# Signal recognition particle subunit SRP68 (SRP68), Homo sapiens [Q9UHB9] (entries 1 to 236 of 944)

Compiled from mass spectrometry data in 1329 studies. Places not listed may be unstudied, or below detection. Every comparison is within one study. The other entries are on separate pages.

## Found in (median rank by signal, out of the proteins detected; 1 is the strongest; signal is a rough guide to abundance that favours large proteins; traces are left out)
lung microvascular endothelial cells; rank 250 of 4600 (1 study)
epithelium overlying fibroblastic foci; rank 190 of 2500 (1 study)
A549-hACE2 cells (Homo sapiens with Severe acute respiratory syndrome coronavirus 2); rank 360 of 6700 (1 study)
GSC456 glioblastoma stem cells; rank 360 of 7000 (1 study)
HFFF-TERT fibroblasts (Homo sapiens with human cytomegalovirus); rank 330 of 5800 (1 study)
Flp-In T-REx 293 cells; rank 400 of 8300 (1 study)
LNCaP AI cells; rank 370 of 6700 (1 study)
A549-hACE2 cells; rank 380 of 6700 (1 study)
NALM-6 cells; rank 450 of 8100 (1 study)
SNU-C5 cells (Homo sapiens with Escherichia coli); rank 480 of 9100 (1 study)
NCI-H1568 cells; rank 440 of 7200 (1 study)
SNU-C5 cells; rank 470 of 8000 (1 study)
embryoid bodies; rank 450 of 7200 (1 study)
293T cells (Homo sapiens with Severe acute respiratory syndrome coronavirus 2); rank 460 of 7600 (1 study)
exocrine pancreas; rank 410 of 5800 (2 studies, 290 to 520)
spleen; rank 300 of 3200 (1 study)
LM2 cells; rank 460 of 7400 (1 study)
HCCLM3 cells; rank 420 of 5800 (1 study)
blastocyst; rank 420 of 5800 (1 study)
A673 cells; rank 430 of 5900 (2 studies, 38 to 820)
lymphoblastoid cells; rank 340 of 3600 (2 studies, 330 to 340)
stem cell-derived cerebral organoids; rank 420 of 5600 (1 study)
fibroblasts (Homo sapiens with human cytomegalovirus); rank 460 of 6600 (1 study)
ABC-1 cells; rank 330 of 3300 (1 study)
K029A cells; rank 470 of 6600 (1 study)
TEX cells; rank 490 of 6800 (1 study)
TIG-3 cells; rank 490 of 6700 (1 study)
ovarian clear cell carcinoma cells; rank 470 of 6100 (1 study)
CD8+ CAR-T cells; rank 490 of 6400 (1 study)
RC-K8 cells; rank 540 of 7800 (1 study)
SaOS-2 cells; rank 450 of 5400 (2 studies, 400 to 490)
low-grade serous ovarian cancer cells; rank 360 of 3400 (1 study)
PSN1 cells; rank 590 of 8900 (1 study)
1BR3-hTERT cells; rank 540 of 7400 (1 study)
VL-17A cells; rank 500 of 6100 (1 study)
SNU-423 cells; rank 520 of 6600 (1 study)
HMC3 cells; rank 580 of 8100 (2 studies, 540 to 620)
KM12L4a cells; rank 480 of 5600 (1 study)
HFFF2 cells (Homo sapiens with Human betaherpesvirus 5); rank 530 of 6800 (1 study)
lymphoma cell lines; rank 620 of 9100 (1 study)
A549 cells (Homo sapiens with Simian adenovirus Y25 with Severe acute respiratory syndrome coronavirus 2); rank 530 of 6400 (1 study)
bone marrow mesenchymal progenitor cells; rank 400 of 3500 (1 study)
Ewing sarcoma cells; rank 580 of 7300 (1 study)
A549 cells (Homo sapiens with Human adenovirus C serotype 5); rank 510 of 5600 (1 study)
iPSC-derived neuronal cells; rank 600 of 7600 (1 study)
endothelial cells; rank 450 of 4300 (1 study)
SCC13 cells; rank 460 of 4400 (1 study)
trophectoderm-like cells; rank 650 of 8600 (1 study)
QH cells; rank 420 of 3500 (1 study)
NCI-H929 cells; rank 650 of 8500 (1 study)
KMS-34 cells; rank 490 of 4700 (1 study)
KBM-7 cells; rank 620 of 7500 (1 study)
MM6 cells; rank 550 of 5900 (1 study)
T2 cells; rank 490 of 4700 (1 study)
RERF-LC-KJ cells; rank 410 of 3300 (1 study)
HFFF2 cells; rank 590 of 6700 (1 study)
Mono-Mac-6 cells; rank 560 of 6000 (1 study)
MCF7 and T47D cells; rank 630 of 7400 (1 study)
COR-L24 cells; rank 670 of 8500 (1 study)
A549-ACE2 cells (Homo sapiens with Severe acute respiratory syndrome coronavirus 2); rank 550 of 5700 (3 studies, 550 to 1700)
MEL202 R625G-DEG cells; rank 650 of 7900 (1 study)
urothelial tumoroids; rank 460 of 3800 (1 study)
hTERT RPE-1 cells; rank 620 of 7100 (3 studies, 600 to 1100)
U1 cells (Homo sapiens with Human immunodeficiency virus 1); rank 590 of 6400 (1 study)
UT-7 cells; rank 570 of 5900 (1 study)
NB1 cells; rank 680 of 8300 (2 studies, 260 to 1100)
Panc 10.05 cells; rank 550 of 5500 (1 study)
Huh7 cells (Homo sapiens with MERS coronavirus); rank 620 of 6900 (1 study)
urothelial tumor cells; rank 460 of 3700 (1 study)
SU.86.86 cells; rank 660 of 7900 (1 study)
Huh7 cells (Homo sapiens with SARS coronavirus); rank 600 of 6500 (1 study)
A549-ACE2 cells; rank 570 of 5700 (3 studies, 510 to 1700)
HFFF-TERT fibroblasts; rank 630 of 6900 (2 studies, 600 to 650)
fibroblasts (Homo sapiens with Murine respirovirus); rank 650 of 7300 (1 study)
bone marrow stromal stem cells; rank 460 of 3700 (1 study)
kidney tubular epithelial cells; rank 740 of 9200 (1 study)
MRC-5 cells (Homo sapiens with Simian adenovirus Y25 with Severe acute respiratory syndrome coronavirus 2); rank 590 of 5900 (1 study)
Kasumi-1 cells; rank 520 of 4500 (3 studies, 510 to 530)
Huh7 cells (Homo sapiens with Severe acute respiratory syndrome coronavirus 2); rank 600 of 5900 (2 studies)
hCMEC/D3 cells; rank 580 of 5500 (2 studies, 160 to 990)
osteosarcoma cells; rank 660 of 7100 (1 study)
HMy2.C1R cells; rank 690 of 7700 (1 study)
iPSC-derived neural cells; rank 720 of 8300 (1 study)
pericytes; rank 640 of 6500 (1 study)
SW1990 cells; rank 670 of 7000 (1 study)
osteoblasts; rank 680 of 7100 (1 study)
urothelial cells; rank 700 of 7500 (1 study)
1321N1 cells; rank 840 of 11000 (1 study)
WM239A cells; rank 690 of 7200 (1 study)
urothelial cells (Homo sapiens with BK polyomavirus); rank 710 of 7500 (1 study)
T-ALL cells; rank 570 of 4800 (2 studies, 400 to 730)
HFFF-TERT fibroblasts (Homo sapiens with Vaccinia virus); rank 680 of 6900 (2 studies, 620 to 750)
embryonic stem cells; rank 700 of 7200 (5 studies, 550 to 1300)
293T cells; rank 600 of 5400 (2 studies, 440 to 770)
ME-1 cells; rank 630 of 5800 (1 study)
PL-21 cells; rank 630 of 5700 (1 study)
TT cells; rank 750 of 8100 (1 study)
U2OS cells; rank 590 of 5000 (19 studies, middle half 530 to 910)
MCF7-TR cells; rank 480 of 3100 (1 study)
SKOV3-IP1 cells; rank 680 of 6300 (1 study)
HaCaT cells (Homo sapiens with Human alphaherpesvirus 1); rank 650 of 5800 (1 study)
SET-2 cells; rank 660 of 5900 (1 study)
fibroblasts (Homo sapiens with Human betaherpesvirus 5); rank 720 of 6900 (1 study)
bladder cancer cell lines; rank 610 of 4900 (1 study)
iPSC-derived retinal pigment epithelium; rank 760 of 7600 (1 study)
placenta barrier model; rank 730 of 7000 (1 study)
ML-2 cells; rank 670 of 5800 (1 study)
cultured cancer cells; rank 810 of 8300 (1 study)
ERα-CALUX cells; rank 610 of 4700 (1 study)
PLB-985 cells; rank 690 of 5900 (1 study)
MRC-5 cells; rank 610 of 4700 (2 studies, 610 to 620)
A1847 cells; rank 600 of 4400 (1 study)
pleura; rank 670 of 5500 (1 study)
SK-N-SH cells (Homo sapiens with Severe acute respiratory syndrome coronavirus 2); rank 610 of 4600 (1 study)
retinal pigment epithelium; rank 760 of 7100 (1 study)
Flp-In 293 cells; rank 790 of 7700 (1 study)
iPSC-derived cardioids; rank 610 of 4600 (1 study)
NCI-H660 cells; rank 890 of 9500 (1 study)
PC-3 cells; rank 700 of 5800 (10 studies, middle half 610 to 810)
SKM-1 cells; rank 710 of 6000 (1 study)
HFFF-TERT fibroblasts (Homo sapiens with Human betaherpesvirus 5); rank 770 of 7000 (2 studies, 610 to 930)
H441 cells; rank 800 of 7600 (3 studies, 630 to 1900)
JeKo-1 cells; rank 690 of 5500 (1 study)
KG-1a cells; rank 720 of 6000 (1 study)
giant cell tumor of bone cells; rank 780 of 7000 (1 study)
Hep3B2.1-7 cells; rank 760 of 6600 (1 study)
OV81.2 cells; rank 800 of 7200 (1 study)
THP-1 cells (Homo sapiens with Semliki Forest virus); rank 660 of 4900 (1 study)
SD-1 cells; rank 720 of 5700 (1 study)
cancer cell lines; rank 790 of 6900 (2 studies, 740 to 840)
mesangial cells; rank 790 of 6800 (1 study)
MAST109 cells; rank 890 of 8700 (1 study)
KM12 cells; rank 710 of 5500 (2 studies, 620 to 800)
cortical organoids; rank 670 of 4900 (4 studies, 330 to 1400)
SEM cells; rank 860 of 8100 (1 study)
LS1034 cells; rank 850 of 7900 (1 study)
OECM-1 cells; rank 790 of 6700 (1 study)
GP2d cells; rank 760 of 6200 (1 study)
fibroblasts; rank 730 of 5700 (6 studies, 370 to 1500)
pancreas; rank 580 of 3600 (6 studies, 530 to 1900)
LS180 cells; rank 1000 of 11000 (1 study)
MDA-MB-231-LM2 cells; rank 730 of 5600 (1 study)
OCI-Ly1 cells; rank 870 of 7900 (1 study)
luminal progenitor cells; rank 750 of 5800 (1 study)
MOLT-4 cells; rank 730 of 5600 (2 studies, 410 to 1100)
Ishikawa cells; rank 720 of 5400 (2 studies, 390 to 1100)
RD cells (Homo sapiens with Enterovirus A71); rank 500 of 2600 (1 study)
iPSC-derived astrocytes (Homo sapiens with JC polyomavirus); rank 860 of 7600 (1 study)
U937 cells; rank 720 of 5400 (6 studies, 360 to 1700)
KG-1 cells; rank 770 of 6000 (1 study)
SUM159PT cells; rank 740 of 5600 (5 studies, 640 to 1100)
PNT1A cells; rank 720 of 5300 (1 study)
MelJuSo cells; rank 710 of 5000 (2 studies, 630 to 780)
SCaBER cells; rank 730 of 5400 (1 study)
OCI-AML3 cells; rank 660 of 4300 (3 studies, 540 to 1300)
JJN-3 cells; rank 920 of 8400 (1 study)
Hs 578T cells; rank 760 of 5600 (2 studies, 530 to 990)
OCI-AML2 cells; rank 740 of 5200 (2 studies, 600 to 870)
BJ-5ta cells; rank 820 of 6400 (1 study)
EOL-1 cells; rank 780 of 5900 (1 study)
differentiated neural progenitor cells; rank 790 of 5900 (1 study)
UM-UC-3 cells; rank 660 of 4100 (2 studies, 450 to 870)
SK-N-BE(2) cells (Homo sapiens with Human alphaherpesvirus 3); rank 770 of 5600 (1 study)
GAMG cells; rank 860 of 7000 (2 studies, 680 to 1000)
T cells; rank 640 of 3900 (6 studies, 520 to 1300)
143B cells; rank 700 of 4500 (1 study)
MFM223 and MDA-MB-231 cells; rank 870 of 6900 (1 study)
pericytes (Homo sapiens with Human immunodeficiency virus 1 with Severe acute respiratory syndrome coronavirus 2); rank 840 of 6500 (1 study)
tumor pericytes; rank 780 of 5600 (1 study)
A549 cells (Homo sapiens with Influenza B virus); rank 760 of 5300 (1 study)
dermal lymphatic endothelial cells; rank 720 of 4600 (1 study)
naive pluripotent stem cells; rank 690 of 4300 (1 study)
exocrine pancreas parenchyma; rank 520 of 2500 (1 study)
Mast97 cells; rank 990 of 8700 (1 study)
HEL92.1.7 cells; rank 820 of 5800 (1 study)
U-87 MG cells; rank 770 of 5200 (4 studies, 610 to 960)
HUVEC-CS cells; rank 830 of 5900 (1 study)
pancreatic cancer cells; rank 850 of 6300 (3 studies, 520 to 1000)
A549 cells (Homo sapiens with Influenza A virus); rank 900 of 7100 (4 studies, 640 to 1200)
K562 cells; rank 830 of 5900 (24 studies, middle half 710 to 1100)
CHME3 cells; rank 660 of 3800 (1 study)
OVCAR-8 cells; rank 840 of 6000 (3 studies, 840 to 890)
BE(2)-C cells; rank 800 of 5400 (2 studies, 590 to 1000)
H4 cells; rank 780 of 5100 (1 study)
T-REx-293 cells; rank 920 of 7100 (2 studies, 780 to 1100)
N/TERT-1 keratinocytes; rank 910 of 6900 (1 study)
HCT116 cells; rank 800 of 5300 (33 studies, middle half 610 to 1100)
KCNR cells; rank 1000 of 8700 (1 study)
LX-2 cells; rank 940 of 7300 (2 studies, 700 to 1200)
OCI-AML5 cells; rank 850 of 5900 (1 study)
BT-549 cells; rank 850 of 5900 (4 studies, 680 to 1700)
brain microvascular endothelial cells; rank 770 of 4900 (5 studies, 670 to 1100)
KYSE-270 cells; rank 1000 of 8300 (1 study)
SK-N-BE(2) cells; rank 910 of 6600 (2 studies, 810 to 1000)
BJ fibroblasts; rank 560 of 2500 (1 study)
iPSC-derived cardiac cells; rank 930 of 6800 (1 study)
RPMI-8226 cells; rank 790 of 4900 (3 studies, 300 to 1300)
SCC61 cells; rank 650 of 3300 (1 study)
A375 cells; rank 860 of 5800 (15 studies, middle half 750 to 1000)
H9 embryonic stem cells; rank 770 of 4600 (1 study)
pancreatic islets; rank 780 of 4700 (3 studies, 350 to 780)
SW620 cells; rank 810 of 5000 (6 studies, 640 to 990)
intervertebral disc; rank 420 of 1400 (1 study)
AC16 cells (Homo sapiens with Severe acute respiratory syndrome coronavirus 2); rank 750 of 4400 (1 study)
UPMD2 cells; rank 640 of 3200 (1 study)
RCC4 cells; rank 910 of 6300 (1 study)
MUTZ-3 cells; rank 740 of 4200 (1 study)
LNCaP cells; rank 810 of 5000 (8 studies, middle half 690 to 1100)
NCH82 cells; rank 580 of 2600 (1 study)
pericytes (Homo sapiens with Severe acute respiratory syndrome coronavirus 2); rank 920 of 6500 (1 study)
gastric cancer cell lines; rank 1000 of 7500 (1 study)
A549 cells; rank 910 of 6200 (31 studies, middle half 640 to 1200)
midbrain organoids; rank 770 of 4400 (2 studies, 460 to 1100)
SIG-M5 cells; rank 890 of 5800 (1 study)
RKO cells; rank 840 of 5200 (9 studies, middle half 640 to 980)
HK-2 cells (Homo sapiens with Severe acute respiratory syndrome coronavirus 2); rank 770 of 4300 (1 study)
peripheral blood leukemia cells; rank 880 of 5600 (3 studies, 860 to 940)
MDA-MB-468 cells; rank 880 of 5600 (5 studies, 670 to 990)
Caco-2 cells (Homo sapiens with Severe acute respiratory syndrome coronavirus 2); rank 840 of 5100 (4 studies, 620 to 1100)
MKL-1 cells (Homo sapiens with Merkel cell polyomavirus); rank 740 of 3900 (1 study)
Jurkat cells; rank 880 of 5600 (19 studies, middle half 750 to 1200)
HepAD38 cells; rank 780 of 4400 (1 study)
HL-60 cells; rank 730 of 3800 (5 studies, 540 to 1400)
valve interstitial cells; rank 1000 of 7600 (1 study)
EA.hy926 cells; rank 1100 of 7900 (2 studies, 650 to 1500)
prostate cancer cells; rank 1000 of 7100 (3 studies, 920 to 1300)
T47D cells; rank 780 of 4300 (8 studies, middle half 750 to 980)
pancreatic neuroendocrine neoplasm; rank 1000 of 7000 (1 study)
SH-SY5Y cells; rank 1000 of 7100 (16 studies, middle half 740 to 1100)
MOLM-13 cells; rank 840 of 4800 (4 studies, 660 to 1200)
A549 cells (Homo sapiens with Severe acute respiratory syndrome coronavirus 2); rank 770 of 4100 (4 studies, 500 to 1500)
CD4+ T cells; rank 870 of 5200 (4 studies, 720 to 900)
A375R cells; rank 910 of 5600 (1 study)
OE19 cells; rank 690 of 3200 (1 study)
KM12C cells; rank 1000 of 6800 (1 study)
HLE-B3 cells; rank 830 of 4600 (1 study)